Title: ARF6 (ADP ribosylation factor 6) in Canis lupus [E2RHL4]

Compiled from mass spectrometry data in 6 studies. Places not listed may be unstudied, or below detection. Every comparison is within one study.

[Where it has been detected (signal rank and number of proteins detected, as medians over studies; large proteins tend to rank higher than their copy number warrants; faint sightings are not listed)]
- endothelial colony-forming cells  #420 of 7200 (1 study)
- mammary tumor  #880 of 2000 (1 study)

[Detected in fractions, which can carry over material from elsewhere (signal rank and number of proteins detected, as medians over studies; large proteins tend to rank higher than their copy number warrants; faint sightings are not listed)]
- distal colon, mucus  #550 of 3600 (1 study)
- cerebrospinal fluid, extracellular vesicles  #380 of 1300 (1 study)
- dog uterine stromal cells, extracellular vesicles  #640 of 2200 (1 study)
- proximal colon, mucus  #850 of 3200 (1 study)

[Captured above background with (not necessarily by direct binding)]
- claudin 11 pull-down vs GFP alone — anti-GFP pull-downs from MDCK-C7 cells expressing tagged human claudins or GFP — 2.7× (n=4)

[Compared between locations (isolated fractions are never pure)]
- SEC fraction 3 (EV-enriched) vs intact CSF — pooled cerebrospinal fluid from dogs — quantified only in SEC fraction 3 (n=3)